# Atpaf1, ATP synthase mitochondrial F1 complex assembly factor 1 in Mus musculus

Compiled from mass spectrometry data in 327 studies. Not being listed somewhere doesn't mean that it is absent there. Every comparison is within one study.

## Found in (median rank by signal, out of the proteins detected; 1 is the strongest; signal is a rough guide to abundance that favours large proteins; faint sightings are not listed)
* cerebral microvessels	#600 of 2300 (1 study)
* left ventricle	#1000 of 4900 (4 studies, 840 to 1400)
* diaphragm	#1200 of 6100 (1 study)
* right ventricle	#1100 of 4900 (3 studies, 870 to 1100)
* heart left ventricle	#950 of 3500 (4 studies, 680 to 1600)
* nucleus accumbens	#1200 of 5400 (1 study)
* midbrain	#1200 of 5100 (1 study)
* left atrium	#1200 of 5300 (2 studies, 1100 to 1300)
* MIN6 cells	#1500 of 8300 (1 study)
* right atrium	#1400 of 5500 (2 studies, 1200 to 1600)
* thalamus	#1800 of 8800 (1 study)
* cancer-associated fibroblasts	#1400 of 5500 (1 study)
* skeletal muscle fibers	#830 of 1800 (1 study)
* heart	#1200 of 3900 (29 studies, middle half 930 to 1500)
* cardiomyocytes	#850 of 1800 (3 studies, 660 to 1000)
* kidney tubules	#1600 of 6100 (2 studies, 1500 to 1600)
* spinal cord	#1600 of 5400 (2 studies, 1000 to 2200)
* quadriceps muscle	#1700 of 4700 (2 studies, 770 to 2500)
* rectus femoris muscle	#1300 of 2700 (1 study)
* soleus muscle	#1800 of 4800 (5 studies, 1200 to 2200)
* brain	#2100 of 5800 (31 studies, middle half 1900 to 2500)
* mini-oocytes	#2100 of 6000 (1 study)
* cortex	#2000 of 5400 (2 studies, 1800 to 2300)
* striatum	#2100 of 5700 (7 studies, 1300 to 3300)
* ventral tegmental area	#1600 of 3200 (1 study)
* pancreatic epithelial cells	#2200 of 5400 (1 study)
* gastrocnemius muscle	#1800 of 3800 (4 studies, 1300 to 2000)
* olfactory bulb	#1800 of 3600 (3 studies, 1700 to 2200)
* cerebral cortex	#2400 of 6500 (10 studies, middle half 2000 to 3000)
* CGR8 cells	#2400 of 6000 (1 study)
* prefrontal cortex	#2400 of 6200 (3 studies, 1900 to 3400)
* B16 cells	#2300 of 5600 (1 study)
* pluripotent stem cells	#2600 of 7000 (1 study)
* NIH-3T3 cells	#2600 of 6800 (3 studies, 2100 to 4600)
* skeletal muscle	#1900 of 3700 (11 studies, middle half 1600 to 2200)
* MH22a cells	#2500 of 6300 (1 study)
* brown adipose tissue	#2200 of 4700 (7 studies, 1500 to 2900)
* muscle-tendon junction	#1900 of 3400 (1 study)
* tibialis anterior muscle	#1600 of 2500 (2 studies, 1300 to 1900)
* kidney	#2500 of 5700 (17 studies, middle half 1900 to 2900)
* hepatoma cells	#3100 of 8600 (1 study)
* hypothalamus	#2700 of 6300 (5 studies, 1500 to 3600)
* muscle	#2000 of 3500 (1 study)
* hippocampus	#2500 of 5100 (26 studies, middle half 2100 to 2800)
* heart infarct border zone	#1900 of 2900 (1 study)
* full-grown oocytes	#2300 of 4200 (1 study)
* corpus callosum	#2500 of 5100 (2 studies, 2100 to 3000)
* hippocampal neurons	#3200 of 8000 (1 study)
* splenic red pulp macrophages	#3000 of 6400 (1 study)
* NSC-34 cells	#3000 of 6300 (1 study)
* Y1 cells	#2200 of 3400 (1 study)
* LLC cells	#2900 of 5500 (1 study)
* stomach	#3300 of 7400 (2 studies, 3000 to 3700)
* ovary	#3200 of 6900 (2 studies, 2000 to 4500)
* gastric epithelial cells	#2600 of 4400 (1 study)
* IMG microglial cells	#3500 of 7700 (2 studies, 3400 to 3500)
* spermatocytes	#3300 of 7000 (1 study)
* BV-2 cells	#3600 of 8100 (1 study)
* embryonic stem cells	#3000 of 5700 (15 studies, middle half 2900 to 3300)
* N9 microglia	#3200 of 6300 (1 study)
* spinal cord stem cell cultures	#2900 of 4900 (1 study)
* BMA3.1A7 cells	#3100 of 5500 (1 study)
* adipose tissue	#3400 of 6500 (1 study)
* cerebellum	#3400 of 6600 (5 studies, 1900 to 4200)
* immortalized bone marrow-derived macrophages	#3300 of 6300 (1 study)
* Th17 cells	#3300 of 6000 (1 study)
* hepatocytes	#3600 of 7100 (2 studies, 3000 to 4100)
* astrocytes	#3500 of 6800 (2 studies, 3000 to 4000)
* intestinal crypts	#2700 of 4100 (1 study)
* large intestine	#3700 of 7300 (1 study)
* cardiac outflow tract	#3400 of 6200 (1 study)
* gonadal adipose tissue	#3500 of 6400 (1 study)
* thoracic aorta	#3800 of 7900 (1 study)
* retina	#3400 of 6100 (5 studies, 2300 to 4200)
* subcutaneous white adipose tissue	#3400 of 6100 (3 studies, 3400 to 5100)
* forebrain	#3800 of 7600 (1 study)
* late 1-cell embryo	#3200 of 5200 (2 studies, 2800 to 3600)
* cortical astrocytes	#3600 of 6500 (1 study)
* B16-F10 cells	#3800 of 7400 (1 study)
* liver	#3500 of 6100 (36 studies, middle half 3000 to 3900)
* spermatogonia	#3500 of 5900 (2 studies, 3000 to 3900)
* GT1-7 cells	#2900 of 4200 (1 study)
* microglia	#3600 of 6300 (3 studies, 3500 to 5400)
* bone marrow-derived macrophages	#4000 of 7800 (3 studies, 3200 to 4700)
* neuroblastoma tumor	#4100 of 8200 (2 studies, 3500 to 4800)
* lymph node T cells	#3900 of 7000 (1 study)
* small intestine	#3600 of 6000 (2 studies, 3000 to 4200)
* late 2-cell embryo	#3400 of 5200 (2 studies, 3200 to 3500)
* round spermatids	#3900 of 7000 (1 study)
* T cells	#3800 of 6500 (2 studies, 3000 to 4600)
* pancreas	#4100 of 7400 (2 studies, 3600 to 4600)
* ML-1 cells	#4000 of 7000 (1 study)
* glomerulus	#3700 of 6200 (2 studies, 2700 to 4800)
* somites	#4100 of 7500 (1 study)
* colon epithelium (Mus musculus with Citrobacter rodentium)	#3800 of 6300 (1 study)
* posterior presomitic mesoderm	#4100 of 7400 (1 study)
* gastruloids	#3400 of 5000 (1 study)
* anterior presomitic mesoderm	#4200 of 7500 (1 study)
* hematopoietic progenitor cells	#3900 of 6600 (1 study)
* cultured microglia	#4100 of 7000 (1 study)
* mIMCD3 cells	#3600 of 5500 (1 study)
* J774A.1 cells	#3700 of 5900 (1 study)
* γδT17 cells	#3800 of 6100 (1 study)
* Hepa 1-6 cells	#4300 of 7800 (1 study)
* intestinal epithelial cells	#4200 of 7300 (1 study)
* embryonic fibroblasts	#4100 of 6800 (9 studies, middle half 3000 to 4500)
* LM3 cells	#3700 of 5800 (1 study)
* CD8+ T cells	#4300 of 7700 (5 studies, 3400 to 5200)
* bEnd.3 cells	#3700 of 5600 (1 study)
* glomeruli	#4900 of 9700 (1 study)
* epididymal white adipose tissue	#3900 of 6100 (2 studies, 3200 to 4600)
* C2C12 cells	#4200 of 7200 (1 study)
* RAW264.7 cells	#3900 of 6200 (1 study)
* dorsal root ganglion	#4700 of 8800 (2 studies, 4300 to 5100)
* podocytes	#4400 of 7400 (1 study)
* cortical neurons	#4500 of 7700 (2 studies, 4300 to 4700)
* peritoneal macrophages	#4300 of 6800 (1 study)
* subcutaneous adipose tissue	#4800 of 8700 (1 study)
* B cells	#4400 of 7100 (2 studies, 4100 to 4600)
* brain endothelial cells	#4500 of 7200 (1 study)
* visceral adipose tissue	#5000 of 8700 (1 study)
* CD4+ T cells	#4500 of 7100 (3 studies, 3500 to 4900)
* colon epithelial cells	#4700 of 7700 (1 study)
* fibroblasts	#4800 of 7900 (1 study)
* spleen	#4900 of 8100 (3 studies, 3800 to 5100)
* colon	#5300 of 9400 (2 studies, 5100 to 5500)
* lung	#5200 of 8800 (4 studies, 2600 to 5600)
* testis	#5200 of 8400 (3 studies, 4700 to 5800)
* primary neurons	#5400 of 9200 (1 study)
* gonadal white adipocytes	#5000 of 7600 (1 study)
* blood progenitor cells	#5200 of 8300 (1 study)
* intestine	#5300 of 8000 (1 study)
* spinal cord macrophages	#5500 of 8400 (1 study)

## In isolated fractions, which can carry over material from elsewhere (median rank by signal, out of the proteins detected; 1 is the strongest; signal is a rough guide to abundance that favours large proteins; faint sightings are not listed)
* heart left ventricle, soluble fraction	#660 of 3800 (1 study)
* heart, mitochondria	#640 of 3000 (1 study)
* striatum, synaptosomes	#1500 of 7800 (1 study)
* cerebral cortex, cytosol	#2300 of 8200 (1 study)

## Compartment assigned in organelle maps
* mitochondrion	E14TG2a cells

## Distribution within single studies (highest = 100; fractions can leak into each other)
* kidney 100, lung 33, thymus 8
* BV-2 cells 100, cultured microglia 56, microglia 10
* brain 100, kidney 91, liver 52
* heart 100, kidney 80, brain 73, skeletal muscle 56, down to spleen 16
* dorsal spinal cord 100, dorsal root ganglion 27, paw skin 20, sciatic nerve 10
* tectum 100, striatum 86, olfactory bulb 77, frontal cortex 74, down to septum 44
* fractions of 4T1 cells: motile vesicles 100, blebbisomes 69, 2800 g pellet 12, large extracellular vesicles 7

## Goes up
* 4 weeks vs 1 week of age [brain of C57BL/6J mice]: 3.4× (n=9)
* COX10 knockout vs wild type [gastrocnemius muscle of adult male mice]: 3.7× (n=3)
* Ssbp1 knockout vs control [ultrapure mitochondria isolated from hearts of 17-week-old mice]: 1.5× (n=5)
* Polrmt knockout vs control [Percoll-purified mitochondria from hearts of mice]: 2.3× (n=9)
* Tfam knockout vs control [Percoll-purified mitochondria from hearts of mice]: 1.9× (n=2)
* Mterf4 knockout vs control [Percoll-purified mitochondria from hearts of mice]: 2.5× (n=4)
* Lrpprc knockout vs control [Percoll-purified mitochondria from hearts of mice]: 1.9× (n=3)
* 4 weeks vs 1 week of age [kidney of C57BL/6J mice]: 1.7× (n=10)
* DEN-induced tumor vs saline-treated liver [mitochondria isolated from liver of adult C3H/HeJ mice]: 2.3× (n=8)
* NPLC0393 vs no NPLC0393, both with CCl4 [liver of male C57BL/6 mice]: 1.3× (n=3)
* IMT vs vehicle, both on a chow diet [liver tissue of adult male C57BL/6N mice on a chow diet]: 1.6× (n=3)
* IMT vs vehicle, both on a high-fat diet [liver tissue of adult male C57BL/6N mice on a high-fat diet]: 1.7× (n=3)
* IMT vs vehicle, both on a chow diet [ultrapure mitochondria isolated from liver of adult male C57BL/6N mice on a chow diet]: 1.7× (n=3)
* IMT vs vehicle, both on a high-fat diet [ultrapure mitochondria isolated from liver of adult male C57BL/6N mice on a high-fat diet]: 1.7× (n=3)
* liver-specific Lonp1 knockout vs wild type [liver of mice]: 2.9× (n=3)
* cold (5 °C) vs thermoneutral (30 °C), 3 weeks [subcutaneous white adipose tissue of male C57BL/6J mice]: 2.1× (n=5)
* high-fat diet in low responders vs control diet [visceral white adipose tissue of adult male C57BL/6 mice]: 2× (n=6)

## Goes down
* Compound 27 Elovl1 inhibitor (7 days) vs vehicle [membrane fraction of bone marrow cells from INR leukemic mice co-cultured with bone marrow endothelial cells]: 1.6× (n=3)
* wild-type C. rodentium-attached cells (6 dpi) vs uninfected [EpCAM+ colonic epithelial cells sorted from distal colon of C57BL/6 mice]: 1.8× (n=3)
* CRM12 C. rodentium-attached cells (6 dpi) vs uninfected [EpCAM+ colonic epithelial cells sorted from distal colon of C57BL/6 mice]: 1.5× (n=3)
* serum/LIF steady state vs 2iL ground state [mouse E14Tg2a embryonic stem cells]: 2× (n=3)
* 2iL to serum/LIF for 7 days vs 2iL [mouse E14Tg2a embryonic stem cells]: 1.5× (n=3)
* medium from Atg7 knockout adipocytes vs medium from wild type adipocytes, both on high-fat diet [medium conditioned for 24 h by gonadal white adipose tissue adipocytes from high-fat-diet-fed mice]: 1.5× (n=4)
* Bud23 knockout (Mck-Cre) vs Cre-negative littermate control [hearts of 26-day-old Bud23 fl/fl mice]: 1.6× (n=3)
* AAV wild-type Rbm20 vs PBS, in wild-type mice [hearts of mice]: 1.6× (n=4)
* Rbm20 P635L knock-in vs wild type [NP-40 soluble fraction of left ventricles of 14-17 week old mice]: 1.4× (n=6)
* Rbm20 R636Q knock-in vs wild type [NP-40 soluble fraction of left ventricles of 14-17 week old mice]: 1.5× (n=6)
* unilateral ureteral obstruction vs sham operation [kidney of adult mice]: quantified only in Sham (n=5)
* CCl4 vs olive oil control [liver of male C57BL/6 mice]: 1.3× (n=3)
* Pkp2 conditional knockout vs control [right ventricle of mice]: 1.5× (n=5)
* round spermatids vs late diplotene spermatocytes [sorted male germ cells from mouse testis]: 1.6× (n=3)

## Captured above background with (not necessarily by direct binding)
* Aldh1l1-TurboID astrocyte pull-down vs no-TurboID control pull-down [streptavidin pull-downs from cortex of adult mice]: 2.4× (n=5)
* BIN1 isoform 1-TurboID vs cytosolic TurboID proximity labeling [streptavidin pull-downs of TurboID-biotinylated proteins from mouse N2a neuroblastoma cells stably expressing TurboID, labelled with 50 µM biotin for 30 min]: 2× (n=3)

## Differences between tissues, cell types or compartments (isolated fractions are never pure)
* MoVes vs large EVs [extracellular vesicles from mouse 4T1 breast cancer cells]: 11× higher (n=3)
* isolated brain endothelial cells vs full brain tissue [Mus musculus]: 12× lower (n=4)
* dorsal spinal cord vs dorsal root ganglia [Mus musculus]: 3.6× higher (n=6)
* hippocampus vs cerebral cortex [Mus musculus]: 1.6× lower (n=16)
* kidney vs liver, ZT4 [Mus musculus nuclear extract]: 4.2× higher (n=3)
* kidney vs liver, ZT7 [Mus musculus nuclear extract]: 4.4× higher (n=3)
* kidney vs liver, ZT10 [Mus musculus nuclear extract]: 3.1× higher (n=3)
* liver vs brain [Mus musculus]: 1.9× lower (n=2)
* lung vs kidney [Mus musculus]: 3.6× lower (n=3)
* outer nuclear layer vs photoreceptor segments, in control mice [Mus musculus]: 2.5× lower (n=6)
* right atrium vs right ventricle [heart tissue of mice]: 1.8× lower (n=3)

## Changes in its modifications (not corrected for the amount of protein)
* S39 phosphorylation (Q811I0): etoposide (0.5 µM, 4 h) vs untreated [mouse embryonic stem cells grown in SILAC medium]: 5.1× lower (n=2)